Proteome of human vastus lateralis muscle from endurance-trained women (1 to 520 of 4162)

Resting needle biopsies of the vastus lateralis thigh muscle were taken from endurance-trained women with regular menstrual cycles. Samples were collected before and after about one menstrual cycle of added sprint interval training (repeated 30-second all-out cycling bouts). Most sessions were concentrated in either the follicular or the luteal phase, and all of these biopsies are pooled here. Proteins were measured by label-free data-independent mass spectrometry.

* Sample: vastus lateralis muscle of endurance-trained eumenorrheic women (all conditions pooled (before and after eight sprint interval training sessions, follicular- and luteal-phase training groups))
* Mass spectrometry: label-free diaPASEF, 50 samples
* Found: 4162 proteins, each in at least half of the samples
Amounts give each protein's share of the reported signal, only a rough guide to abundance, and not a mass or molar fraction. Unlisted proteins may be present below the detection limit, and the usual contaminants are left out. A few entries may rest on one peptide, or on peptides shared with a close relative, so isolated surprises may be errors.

gene	abundance (ppm)
CKM	23000
MYL1	18000
HBB	15000
TPM3	15000
ACTB	15000
ACTN2	14000
MYH7	14000
HBA1	13000
MYH1	13000
TNNC1	11000
PYGM	11000
TPM1	10000
MB	9800
MYBPC1	9300
TNNT1	9200
SLC25A4	9000
TPM2	9000
CA3	8700
ALDOA	8700
GAPDH	8700
MYH2	8200
MYL3	8000
PKM	7800
ATP2A1	7500
ALB	7400
MYL2	7400
FHL1	7000
ATP5F1A	7000
AK1	6900
ATP5F1B	6900
LDHA	6600
MDH1	6500
MDH2	6400
TTN	6200
ENO3	6100
MYOT	5700
PGK1	5700
TPI1	5600
TNNI1	5600
MT-CO2	5100
ATP2A2	5000
HSPB1	5000
NEB	4800
HSPA1A/HSPA1B	4800
FABP3	4500
IDH2	4400
PDLIM5	4400
CSE1L	4300
ATP5MG	4200
LDB3	4100
FLNC	4000
PGAM1	3900
FLNB	3900
SLC25A5	3900
UBB/UBC/RPS27A/…	3900
GOT2	3800
CS	3800
MT-ATP6	3800
DES	3700
H4C1	3700
PFKM	3600
ATP5PO	3500
VIM	3300
HADHB	3300
PEBP1	3200
COX5B	3200
MYOM1	3100
PGM1	3100
HSPA8	3100
CKMT2	3000
HSPB6	3000
KLHL41	3000
VDAC3	2900
MYH13	2800
HADHA	2800
TNNT3	2800
TNNI2	2700
ACO2	2700
PDLIM3	2700
GPI	2600
VDAC1	2600
ACAT1	2600
TNNC2	2600
UQCRC2	2500
ACTBL2	2500
PRDX6	2400
CRYAB	2400
ACADVL	2400
HSPA2	2400
ATP5F1D	2300
COX4I1	2200
MYOM2	2200
MYL4	2200
NNT	2200
ENO2	2200
ATP5F1C	2100
ATP5MF	2100
MYOZ1	2100
PGAM2	2000
UGP2	1900
GOT1	1900
MYL6B	1900
PADI2	1900
SRL	1900
EEF1A1	1900
COX7A1	1900
SLC25A3	1900
TCAP	1800
TRIM72	1800
LDHB	1800
SLC25A11	1800
PRDX2	1800
ANXA6	1800
ACADM	1700
CASQ2	1700
ALDOC	1700
POTEI	1700
ATP5PB	1700
PRDX3	1600
IGHG1	1600
FBP2	1500
MYBPC2	1500
PHB2	1500
PLEC	1500
CYCS	1500
MYOM3	1400
OGDH	1400
DECR1	1400
NDUFS1	1400
AGL	1400
ENO1	1400
MYH16	1400
CASQ1	1400
H2AC20/H2AC18	1300
SLC25A12	1300
CFL2	1300
H1-4	1300
UQCRFS1	1300
GSTO1	1300
CA2	1300
HSPE1	1300
HSP90AB1	1300
TUFM	1300
R3HCC1	1200
PHB1	1200
GYS1	1200
SOD2	1200
NDUFS3	1200
SDHB	1200
YWHAE	1200
TUBB4B	1200
UQCRB	1200
COX5A	1200
ATP5PD	1200
APOBEC2	1100
VDAC2	1100
PRDX1	1100
CKB	1100
YWHAG	1100
RTN2	1100
BIN1	1100
UQCRC1	1100
PARK7	1100
NDUFA9	1100
PDHA1	1100
COQ8A	1000
NDUFB10	1000
NDUFA2	1000
FH	1000
COL6A2	1000
DLST	1000
HSPA9	1000
NDUFA10	980
APOA1	980
TUBA1B	970
SERPINA1	970
ATP5ME	960
MYH3	940
HSPB7	940
ACSL1	930
COL6A3	930
ACYP2	930
NDUFV2	920
AMPD1	920
NDRG2	910
PPIA	910
NDUFA11	890
NDUFV1	880
MYH6	880
IMMT	880
CSRP3	880
ADSS1	870
KLHL40	860
ETFB	830
NDUFS8	820
MGST3	820
GANAB	810
TRAP1	810
SELENBP1	810
EEF1A2	810
MACROD1	800
NDUFA4	800
HADH	790
S100A1	790
LMCD1	780
ACADS	780
WDR1	780
CRAT	770
ATP5MK	760
DLAT	760
RYR1	760
NDUFS7	750
CYC1	750
HHATL	750
LMNA	740
NDUFA13	740
CMBL	740
FLNA	710
NDUFB4	710
PRDX5	700
CYB5R3	700
ECHS1	700
NPEPPS	690
ANKRD2	690
UQCR11	690
MYOZ2	690
H1-5	680
ECI1	680
ANXA5	680
SUCLA2	680
GLO1	670
ECH1	670
JCHAIN	670
NDUFA5	660
NDUFA12	650
EEF2	650
NDUFB3	650
AFG2B	640
ACAA2	640
DLD	630
CAPZB	630
CA1	610
SYNPO2	610
SYNM	600
URB2	600
AAMDC	600
SMYD1	600
AKR1B1	590
JUND	590
CFL1	590
SIK2	590
YWHAB	580
COL1A2	580
HSPD1	580
ALDH4A1	580
COL1A1	560
LSM3	560
ATP5F1E/ATP5F1EP2	560
CYB5R1	550
NIPSNAP2	550
GPD1L	550
RDX	550
ESD	540
TF	540
GSTM2	540
MDN1	540
PDLIM7	530
PRKACB	530
RNH1	530
PDHB	530
PYGB	510
DIABLO	510
TUBA4A	500
RBMX	500
GPD1	500
ETFA	500
EEF1G	490
BLVRB	490
UQCRQ	480
LAMA2	480
ETFDH	480
VAPB	480
HIBADH	470
ADSL	470
EIF4A1	460
HSPG2	460
SOD1	460
NDUFA8	460
C3	460
TXN	450
COQ9	450
NDUFS2	450
PSMA1	450
AK3	450
PFKL	450
CHCHD3	440
SAMM50	440
COX7C	430
YBX3	430
VCP	430
NDUFB5	420
NACA	420
SUCLG1	420
SDHA	420
DDT	420
ALDH2	420
COL4A2	420
ERN1	420
AHNAK	410
PGK2	410
CAPZA1	410
SAR1B	410
CPT1B	400
NDUFB8	400
DBI	400
VCL	400
PDLIM1	400
GATD3	390
ALDH5A1	390
GDI2	390
MYH15	390
MAOB	380
IGHG2	380
DPYSL3	370
C1QBP	370
P4HB	370
SUCLG2	370
CAVIN1	370
ST13	360
ASB6	360
NDUFS4	360
SYNPO2L	360
ARL6IP5	360
OBSCN	360
BNIP3	360
LGALS1	350
HSP90AA1	350
PSMA7	350
DPYSL2	350
GSTM1	350
MAP4	350
GRHPR	350
UQCR10	350
COQ10A	340
NDUFC2	340
ALDH9A1	340
AMPD3	340
ATP1B1	340
DUSP3	340
PLN	330
MYOZ3	330
MGST2	330
TMEM109	320
ACTN3	320
STIP1	320
PCMT1	320
MYBPH	320
COX7A2	320
IGKC	320
RPS3	320
CAP2	320
DYSF	320
COL6A1	320
RPLP2	320
CANX	310
ADPRHL1	310
IDI2	310
IDH3A	310
BAG3	310
SYPL2	310
IGHV3-7	310
ATP5PF	310
ANXA2	310
PSMD3	310
PDHX	310
RPS16	300
TUBB	300
GBE1	300
CSTB	300
DMD	300
ITGB1	290
HSPB2	290
AIFM1	290
A2M	290
IGLC2/IGLC3	290
REL	290
FHL3	290
HK1	290
OLA1	280
CHCHD10	280
GSTP1	280
TMOD4	280
PFN1	280
MAPK14	280
PRKAR1A	280
NME2	280
CAPZA2	280
MT-CYB	280
LRPPRC	280
COX6A2	280
SNTA1	280
HSPA5	270
CACNA2D1	270
IARS2	270
FKBP3	270
UBE2D3/UBE2D2	270
EPHX1	270
ADH5	270
MTHFD1	260
MYLK2	260
CISD1	260
ALDH1B1	260
RAN	260
NDUFA6	260
ATP1A2	260
RPLP1	260
ALDH1A1	250
SMTNL1	250
PREP	250
NDUFS5	250
PFN2	250
TNNI3	250
NSF	250
YWHAZ	250
MIF	250
DYNC1H1	250
LUM	240
CTSD	240
RACK1	240
BSG	240
NDUFB9	240
BZW2	240
GPT	240
AHCY	240
COX17	240
S100A10	230
CDH13	230
RAB7A	230
UBA1	230
NUDT3	230
RPS13	230
PRKACA	230
PSMC3	230
LYPLA1	230
LAMC1	230
SH3BGR	230
RPL7	230
IPO5	230
FTH1	230
NIPSNAP3B	230
LRRC20	230
LAMB2	230
PSME1	230
HSDL2	230
H2BC12/H2BC12L/H2BC5/…	220
RPS9	220
BANF1	220
TMSB4X	220
ACOT1	220
PRIMPOL	220
APEH	220
SMPX	220
P0DOX7	220
HRC	220
CAPN1	220
ISOC1	220
RAB10	220
RPLP0	210
UNC45B	210
PHKB	210
ARF1	210
NID1	210
NDUFB6	210
MT-ND2	210
FIS1	210
MT-ND4	210
RPL6	210
SYNPO	210
DAB2	200
APOOL	200
CBR1	200
CAT	200
GLRX	200
FBP1	200
HEBP2	200
ALDH1L1	200
PSMB5	200
RPS19	200
APOO	200
SSR4	200
GSN	200
SERPINB6	200
QARS1	190
CCT8	190
MYLK	190
CAND2	190
PRKCSH	190
HNRNPK	190
CAMK2B	190
ORM2	190
TST	190
BCL2L13	190
MYL12B/MYL12A	190
PACSIN3	190
TMOD1	190
RPS14	190
ACP1	190
MRPS25	190
PABPC4	190
COQ3	190
ACSL3	190
HPX	190
FUNDC2	190
GLUD1	190
CCT3	190
MUSTN1	190
NDUFB2	190
DCN	180
HNRNPA2B1	180
CAPN3	180

Creatine kinase, myosin heavy and light chains, tropomyosins, troponins and glycolytic enzymes such as aldolase, GAPDH and pyruvate kinase dominate the list, as expected for skeletal muscle. Both slow-fibre markers (MYH7, TNNT1, TNNI1, MYBPC1) and fast-fibre markers (MYH1, MYH2, ATP2A1) rank highly, consistent with the mixed fibre types of this muscle. Hemoglobin and albumin come from blood retained in the biopsy. The 50 samples are paired before- and after-training biopsies from 25 women, not 50 independent individuals.